**Triton X-100-insoluble proteins of vehicle-treated human pancreatic islets (rows 1–175 of 4211)**

Human pancreatic islets were cultured with DMSO, the solvent used for drug treatments, then lysed in Triton X-100 buffer. The detergent-insoluble pellet was dissolved in SDS and profiled by TMT mass spectrometry. This pellet collects chromatin, cytoskeleton and aggregated or misfolded proteins, so it is used to look for protein aggregation.

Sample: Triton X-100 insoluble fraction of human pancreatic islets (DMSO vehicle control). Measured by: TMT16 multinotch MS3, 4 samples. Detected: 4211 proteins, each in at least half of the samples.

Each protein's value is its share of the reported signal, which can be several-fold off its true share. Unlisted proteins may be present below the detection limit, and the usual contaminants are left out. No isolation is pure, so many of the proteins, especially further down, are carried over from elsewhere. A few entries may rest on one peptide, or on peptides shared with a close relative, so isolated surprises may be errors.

Histone H4 (H4C1) [P62805]: 61000 ppm, known location: nucleus and chromosome; Histone H2B type 3-B (H2BC26) [Q8N257]: 51000 ppm, known location: nucleus and chromosome; Histone H3.3 (H3-3A) [P84243]: 33000 ppm, known location: nucleus and chromosome; Actin, cytoplasmic 2 (ACTG1) [P63261]: 32000 ppm, known location: cytoplasm and cytoskeleton; Histone H2B type 1-K (H2BC12) [O60814]: 28000 ppm, known location: nucleus and chromosome; Pro-glucagon (GCG) [P01275]: 21000 ppm, known location: secreted; Histone H2A.Z (H2AZ1) [P0C0S5]: 20000 ppm, known location: nucleus and chromosome; Heterogeneous nuclear ribonucleoproteins A2/B1 (HNRNPA2B1) [P22626]: 18000 ppm, known location: nucleus and nucleoplasm; Histone H1.4 (H1-4) [P10412]: 17000 ppm, known location: nucleus and chromosome; Histone H3-7 (H3-7) [Q5TEC6]: 16000 ppm, known location: nucleus and chromosome; Vimentin (VIM) [P08670]: 15000 ppm, known location: cytoplasm and cytoskeleton; Heterogeneous nuclear ribonucleoproteins C1/C2 (HNRNPC) [P07910]: 12000 ppm, known location: nucleus; Prelamin-A/C (LMNA) [P02545]: 12000 ppm, known location: nucleus and nucleoplasm; Core histone macro-H2A.1 (MACROH2A1) [O75367]: 12000 ppm, known location: nucleus and chromosome; Histone H2A type 1-B/E (H2AC4) [P04908]: 11000 ppm, known location: nucleus and chromosome; Actin, aortic smooth muscle (ACTA2) [P62736]: 9900 ppm, known location: cytoplasm and cytoskeleton; Lithostathine-1-alpha (REG1A) [P05451]: 8800 ppm, known location: secreted; Keratin, type II cytoskeletal 8 (KRT8) [P05787]: 8100 ppm, known location: cytoplasm and nucleus; Clusterin (CLU) [P10909]: 7200 ppm, known location: secreted and cytoplasm; Ubiquitin-ribosomal protein eS31 fusion protein (RPS27A) [P62979]: 6200 ppm, known location: cytoplasm and nucleus; Histone H1.0 (H1-0) [P07305]: 6100 ppm, known location: nucleus and chromosome; Heterogeneous nuclear ribonucleoprotein K (HNRNPK) [P61978]: 6000 ppm, known location: cytoplasm and nucleus; Heterogeneous nuclear ribonucleoprotein U (HNRNPU) [Q00839]: 5400 ppm, known location: nucleus and chromosome; Nidogen-1 (NID1) [P14543]: 5200 ppm, known location: secreted and extracellular space; Heterogeneous nuclear ribonucleoprotein A1 (HNRNPA1) [P09651]: 5100 ppm, known location: nucleus and cytoplasm; Keratin, type I cytoskeletal 18 (KRT18) [P05783]: 5000 ppm, known location: nucleus and cytoplasm; Heterogeneous nuclear ribonucleoprotein R (HNRNPR) [O43390]: 4900 ppm, known location: nucleus and microsome; Myosin-9 (MYH9) [P35579]: 4400 ppm, known location: cytoplasm and cytoskeleton; Histone H1.2 (H1-2) [P16403]: 4300 ppm, known location: nucleus and chromosome.
Heterogeneous nuclear ribonucleoprotein M (HNRNPM) [P52272]: 4200 ppm, known location: nucleus and nucleolus; Heterochromatin protein 1-binding protein 3 (HP1BP3) [Q5SSJ5]: 4100 ppm, known location: nucleus and chromosome; RNA-binding motif protein, X chromosome (RBMX) [P38159]: 4100 ppm, known location: nucleus; Lamin-B2 (LMNB2) [Q03252]: 3400 ppm, known location: nucleus; Non-histone chromosomal protein HMG-14 (HMGN1) [P05114]: 3200 ppm, known location: nucleus and cytoplasm; Heterogeneous nuclear ribonucleoprotein A3 (HNRNPA3) [P51991]: 3200 ppm, known location: nucleus; Interleukin enhancer-binding factor 2 (ILF2) [Q12905]: 3100 ppm, known location: nucleus and nucleolus; Alpha-actinin-4 (ACTN4) [O43707]: 3100 ppm, known location: nucleus and cytoplasm; Somatostatin (SST) [P61278]: 2900 ppm, known location: secreted; Matrin-3 (MATR3) [P43243]: 2900 ppm, known location: nucleus; Calmodulin-1 (CALM1) [P0DP23]: 2900 ppm, known location: cytoplasm and cytoskeleton; Collagen alpha-1(VI) chain (COL6A1) [P12109]: 2800 ppm, known location: secreted and extracellular space; Guanine nucleotide-binding protein G(o) subunit alpha (GNAO1) [P09471]: 2800 ppm, known location: cell membrane and membrane; Spliceosome RNA helicase DDX39B (DDX39B) [Q13838]: 2800 ppm, known location: nucleus and cytoplasm; Core histone macro-H2A.2 (MACROH2A2) [Q9P0M6]: 2800 ppm, known location: nucleus and chromosome; Interleukin enhancer-binding factor 3 (ILF3) [Q12906]: 2700 ppm, known location: nucleus and nucleolus; Heterogeneous nuclear ribonucleoprotein D0 (HNRNPD) [Q14103]: 2700 ppm, known location: nucleus and cytoplasm; CD59 glycoprotein (CD59) [P13987]: 2600 ppm, known location: cell membrane and secreted; Heterogeneous nuclear ribonucleoprotein D-like (HNRNPDL) [O14979]: 2500 ppm, known location: nucleus and cytoplasm; Heterogeneous nuclear ribonucleoprotein H2 (HNRNPH2) [P55795]: 2500 ppm, known location: nucleus and nucleoplasm; Nucleophosmin (NPM1) [P06748]: 2500 ppm, known location: nucleus and nucleolus; Methyl-CpG-binding protein 2 (MECP2) [P51608]: 2500 ppm, known location: nucleus; Histone H2AX (H2AX) [P16104]: 2500 ppm, known location: nucleus and chromosome; Collagen alpha-2(VI) chain (COL6A2) [P12110]: 2400 ppm, known location: secreted and extracellular space; Histone H2A type 2-B (H2AC21) [Q8IUE6]: 2400 ppm, known location: nucleus and chromosome; NHP2-like protein 1 (SNU13) [P55769]: 2400 ppm, known location: nucleus and nucleolus; Serine/arginine-rich splicing factor 3 (SRSF3) [P84103]: 2400 ppm, known location: nucleus and cytoplasm; Collagen alpha-3(VI) chain (COL6A3) [P12111]: 2300 ppm, known location: secreted and extracellular space; Aldo-keto reductase family 1 member B10 (AKR1B10) [O60218]: 2300 ppm, known location: lysosome and secreted.
Thyroid hormone receptor-associated protein 3 (THRAP3) [Q9Y2W1]: 2200 ppm, known location: nucleus and nucleoplasm; Keratin, type II cytoskeletal 7 (KRT7) [P08729]: 2200 ppm, known location: cytoplasm; Cold-inducible RNA-binding protein (CIRBP) [Q14011]: 2100 ppm, known location: nucleus and nucleoplasm; Lamin-B1 (LMNB1) [P20700]: 2100 ppm, known location: nucleus; Heterogeneous nuclear ribonucleoprotein H3 (HNRNPH3) [P31942]: 2000 ppm, known location: nucleus; Keratin, type I cytoskeletal 19 (KRT19) [P08727]: 2000 ppm; ATP-dependent RNA helicase A (DHX9) [Q08211]: 2000 ppm, known location: nucleus and nucleoplasm; Enhancer of rudimentary homolog (ERH) [P84090]: 1900 ppm, known location: nucleus; Serine/arginine-rich splicing factor 7 (SRSF7) [Q16629]: 1900 ppm, known location: nucleus and cytoplasm; Probable ATP-dependent RNA helicase DDX10 (DDX10) [Q13206]: 1900 ppm, known location: cytoplasm and nucleus; Heterogeneous nuclear ribonucleoprotein L (HNRNPL) [P14866]: 1900 ppm, known location: nucleus and nucleoplasm; Vitamin D-binding protein (GC) [P02774]: 1900 ppm, known location: secreted; Large ribosomal subunit protein uL14 (RPL23) [P62829]: 1800 ppm, known location: cytoplasm; Small ribosomal subunit protein eS7 (RPS7) [P62081]: 1800 ppm, known location: cytoplasm and cytoskeleton; Endoplasmic reticulum chaperone BiP (HSPA5) [P11021]: 1800 ppm, known location: endoplasmic reticulum and melanosome; Heterogeneous nuclear ribonucleoprotein A0 (HNRNPA0) [Q13151]: 1800 ppm, known location: nucleus; Probable ATP-dependent RNA helicase DDX5 (DDX5) [P17844]: 1700 ppm, known location: nucleus and nucleolus; Heterogeneous nuclear ribonucleoprotein Q (SYNCRIP) [O60506]: 1700 ppm, known location: cytoplasm and microsome; ADP/ATP translocase 2 (SLC25A5) [P05141]: 1700 ppm, known location: mitochondrion and membrane; Histone lysine demethylase PHF8 (PHF8) [Q9UPP1]: 1700 ppm, known location: nucleus and nucleolus; Heat shock 70 kDa protein 1A (HSPA1A) [P0DMV8]: 1700 ppm, known location: cytoplasm and nucleus; Insulin (INS) [P01308]: 1600 ppm, known location: secreted; Myosin light polypeptide 6 (MYL6) [P60660]: 1600 ppm; Scaffold attachment factor B1 (SAFB) [Q15424]: 1600 ppm, known location: nucleus; Serine/arginine-rich splicing factor 1 (SRSF1) [Q07955]: 1500 ppm, known location: cytoplasm and nucleus; V-type proton ATPase catalytic subunit A (ATP6V1A) [P38606]: 1500 ppm, known location: cytoplasm and cytosol; Nuclear pore complex protein Nup160 (NUP160) [Q12769]: 1500 ppm, known location: nucleus and nuclear pore complex; PHD finger protein 6 (PHF6) [Q8IWS0]: 1500 ppm, known location: nucleus and nucleolus; THO complex subunit 4 (ALYREF) [Q86V81]: 1500 ppm, known location: nucleus and cytoplasm.
Desmoglein-2 (DSG2) [Q14126]: 1500 ppm, known location: cell membrane and cell junction; Ubiquitin carboxyl-terminal hydrolase 17-like protein 3 (USP17L3) [A6NCW0]: 1500 ppm, known location: nucleus and endoplasmic reticulum; Transformer-2 protein homolog beta (TRA2B) [P62995]: 1500 ppm, known location: nucleus; Neurosecretory protein VGF (VGF) [O15240]: 1500 ppm, known location: secreted and cytoplasmic vesicle; Myosin regulatory light chain 12B (MYL12B) [O14950]: 1500 ppm; Non-histone chromosomal protein HMG-17 (HMGN2) [P05204]: 1400 ppm, known location: nucleus and cytoplasm; Unconventional myosin-Va (MYO5A) [Q9Y4I1]: 1400 ppm; Band 4.1-like protein 2 (EPB41L2) [O43491]: 1400 ppm, known location: cytoplasm and cytoskeleton; Non-selective voltage-gated ion channel VDAC2 (VDAC2) [P45880]: 1400 ppm, known location: mitochondrion and membrane; Heterogeneous nuclear ribonucleoprotein U-like protein 2 (HNRNPUL2) [Q1KMD3]: 1400 ppm, known location: nucleus; High mobility group nucleosome-binding domain-containing protein 4 (HMGN4) [O00479]: 1400 ppm, known location: nucleus; Barrier-to-autointegration factor (BANF1) [O75531]: 1400 ppm, known location: nucleus and chromosome; Peptidyl-prolyl cis-trans isomerase B (PPIB) [P23284]: 1300 ppm, known location: virion and endoplasmic reticulum; Small ribosomal subunit protein uS17 (RPS11) [P62280]: 1300 ppm, known location: cytoplasm and nucleus; Desmoplakin (DSP) [P15924]: 1300 ppm, known location: cell junction and desmosome; rRNA 2'-O-methyltransferase fibrillarin (FBL) [P22087]: 1300 ppm, known location: nucleus and nucleolus; Heterogeneous nuclear ribonucleoprotein C-like 1 (HNRNPCL1) [O60812]: 1300 ppm, known location: nucleus; Small ribosomal subunit protein uS9 (RPS16) [P62249]: 1300 ppm, known location: cytoplasm and nucleus; Nuclear pore membrane glycoprotein 210 (NUP210) [Q8TEM1]: 1300 ppm, known location: nucleus and nuclear pore complex; Alpha-1-antitrypsin (SERPINA1) [P01009]: 1300 ppm, known location: secreted and endoplasmic reticulum; Spectrin alpha chain, non-erythrocytic 1 (SPTAN1) [Q13813]: 1300 ppm, known location: cytoplasm and cytoskeleton; Guanine nucleotide-binding protein G(I)/G(S)/G(T) subunit beta-1 (GNB1) [P62873]: 1300 ppm; Small ribosomal subunit protein uS13 (RPS18) [P62269]: 1300 ppm, known location: cytoplasm; YLP motif-containing protein 1 (YLPM1) [P49750]: 1300 ppm, known location: nucleus; High mobility group protein HMG-I/HMG-Y (HMGA1) [P17096]: 1300 ppm, known location: nucleus and chromosome; Tropomyosin alpha-3 chain (TPM3) [P06753]: 1300 ppm, known location: cytoplasm and cytoskeleton; Tubulin alpha-1C chain (TUBA1C) [Q9BQE3]: 1300 ppm, known location: cytoplasm and cytoskeleton; Heat shock cognate 71 kDa protein (HSPA8) [P11142]: 1200 ppm, known location: cytoplasm and melanosome; Nucleolin (NCL) [P19338]: 1200 ppm, known location: nucleus and nucleolus.
Heterogeneous nuclear ribonucleoprotein H (HNRNPH1) [P31943]: 1200 ppm, known location: nucleus and nucleoplasm; Large ribosomal subunit protein eL38 (RPL38) [P63173]: 1200 ppm, known location: cytoplasm; Small ribosomal subunit protein uS11 (RPS14) [P62263]: 1200 ppm, known location: cytoplasm and nucleus; Unconventional myosin-Id (MYO1D) [O94832]: 1200 ppm, known location: cytoplasm and perikaryon; Mitogen-activated protein kinase 4 (MAPK4) [P31152]: 1200 ppm, known location: cytoplasm and nucleus; Pre-mRNA-processing factor 19 (PRPF19) [Q9UMS4]: 1200 ppm, known location: nucleus and nucleoplasm; Histone H1.5 (H1-5) [P16401]: 1200 ppm, known location: nucleus and chromosome; Small ribosomal subunit protein eS19 (RPS19) [P39019]: 1100 ppm, known location: cytoplasm and nucleus; Elongation factor 1-alpha 1 (EEF1A1) [P68104]: 1100 ppm, known location: cytoplasm and nucleus; Nucleolar protein 56 (NOP56) [O00567]: 1100 ppm, known location: nucleus and nucleolus; Apoptotic chromatin condensation inducer in the nucleus (ACIN1) [Q9UKV3]: 1100 ppm, known location: nucleus and nucleoplasm; Non-POU domain-containing octamer-binding protein (NONO) [Q15233]: 1100 ppm, known location: nucleus and nucleolus; Unconventional myosin-Ib (MYO1B) [O43795]: 1100 ppm; Lithostathine-1-beta (REG1B) [P48304]: 1100 ppm, known location: secreted; Polypyrimidine tract-binding protein 1 (PTBP1) [P26599]: 1100 ppm, known location: nucleus; Heterogeneous nuclear ribonucleoprotein A/B (HNRNPAB) [Q99729]: 1100 ppm, known location: nucleus and cytoplasm; Heterogeneous nuclear ribonucleoprotein F (HNRNPF) [P52597]: 1100 ppm, known location: nucleus and nucleoplasm; Small nuclear ribonucleoprotein Sm D2 (SNRPD2) [P62316]: 1100 ppm, known location: cytoplasm and cytosol; RNA-binding protein Raly (RALY) [Q9UKM9]: 1100 ppm, known location: nucleus; Polyadenylate-binding protein 1 (PABPC1) [P11940]: 1100 ppm, known location: cytoplasm and stress granule; Plectin (PLEC) [Q15149]: 1100 ppm, known location: cytoplasm and cytoskeleton; ELAV-like protein 1 (ELAVL1) [Q15717]: 1100 ppm, known location: cytoplasm and nucleus; Nuclear mitotic apparatus protein 1 (NUMA1) [Q14980]: 1100 ppm, known location: nucleus and nucleoplasm; Tyrosine-protein kinase BAZ1B (BAZ1B) [Q9UIG0]: 1100 ppm, known location: nucleus; Dynein light chain 1, cytoplasmic (DYNLL1) [P63167]: 1000 ppm, known location: cytoplasm and cytoskeleton; Small ribosomal subunit protein uS15 (RPS13) [P62277]: 1000 ppm, known location: cytoplasm and nucleus; Protein mago nashi homolog 2 (MAGOHB) [Q96A72]: 1000 ppm, known location: nucleus; Small ubiquitin-related modifier 2 (SUMO2) [P61956]: 1000 ppm, known location: nucleus and pml body; Myosin-14 (MYH14) [Q7Z406]: 1000 ppm.
14-3-3 protein epsilon (YWHAE) [P62258]: 1000 ppm, known location: nucleus and cytoplasm; Clathrin heavy chain 1 (CLTC) [Q00610]: 1000 ppm, known location: cytoplasmic vesicle membrane and membrane; Alpha-internexin (INA) [Q16352]: 1000 ppm; Small ribosomal subunit protein uS3 (RPS3) [P23396]: 1000 ppm, known location: cytoplasm and nucleus; Collagen alpha-1(I) chain (COL1A1) [P02452]: 1000 ppm, known location: secreted and extracellular space; Small ribosomal subunit protein uS5 (RPS2) [P15880]: 1000 ppm, known location: cytoplasm and nucleus; Cofilin-1 (CFL1) [P23528]: 990 ppm, known location: nucleus and cytoplasm; Eukaryotic initiation factor 4A-III (EIF4A3) [P38919]: 980 ppm, known location: nucleus and cytoplasm; U1 small nuclear ribonucleoprotein A (SNRPA) [P09012]: 980 ppm, known location: nucleus; Prosaposin (PSAP) [P07602]: 980 ppm, known location: lysosome and secreted; X-ray repair cross-complementing protein 5 (XRCC5) [P13010]: 970 ppm, known location: nucleus and nucleolus; Beta-2-microglobulin (B2M) [P61769]: 970 ppm, known location: secreted and cell surface; Large ribosomal subunit protein uL23 (RPL23A) [P62750]: 960 ppm, known location: cytoplasm and nucleus; Spectrin beta chain, non-erythrocytic 1 (SPTBN1) [Q01082]: 960 ppm, known location: cytoplasm and cytoskeleton; Caveolae-associated protein 1 (CAVIN1) [Q6NZI2]: 950 ppm, known location: membrane and caveola; Small ribosomal subunit protein eS25 (RPS25) [P62851]: 950 ppm, known location: cytoplasm; Large ribosomal subunit protein eL8 (RPL7A) [P62424]: 950 ppm, known location: cytoplasm; Large ribosomal subunit protein uL5 (RPL11) [P62913]: 940 ppm, known location: nucleus and nucleolus; Alpha-actinin-1 (ACTN1) [P12814]: 940 ppm, known location: cytoplasm and cytoskeleton; Small ribosomal subunit protein eS4, X isoform (RPS4X) [P62701]: 930 ppm, known location: cytoplasm and nucleus; Caveolin-1 (CAV1) [Q03135]: 910 ppm, known location: Golgi and cell membrane; Small nuclear ribonucleoprotein Sm D3 (SNRPD3) [P62318]: 910 ppm, known location: cytoplasm and cytosol; Large ribosomal subunit protein uL3 (RPL3) [P39023]: 900 ppm, known location: nucleus and nucleolus; Glyceraldehyde-3-phosphate dehydrogenase (GAPDH) [P04406]: 900 ppm, known location: cytoplasm and cytosol; Bcl-2-associated transcription factor 1 (BCLAF1) [Q9NYF8]: 890 ppm, known location: cytoplasm and nucleus; Gelsolin (GSN) [P06396]: 890 ppm, known location: cytoplasm and cytoskeleton; Nucleolar and coiled-body phosphoprotein 1 (NOLC1) [Q14978]: 880 ppm, known location: nucleus and nucleolus; Myelin expression factor 2 (MYEF2) [Q9P2K5]: 880 ppm, known location: nucleus; Histone deacetylase complex subunit SAP18 (SAP18) [O00422]: 880 ppm, known location: nucleus and cytoplasm.
Small ribosomal subunit protein eS26 (RPS26) [P62854]: 880 ppm, known location: cytoplasm and cytosol.

Histones, linker histones, hnRNPs and lamins dominate, as expected for chromatin and nuclear matrix that resist Triton extraction. Islet hormones such as pro-glucagon and somatostatin are also present. Lithostathine-1-alpha is an acinar (exocrine) protein, which suggests some exocrine tissue carried over in the islet preparation.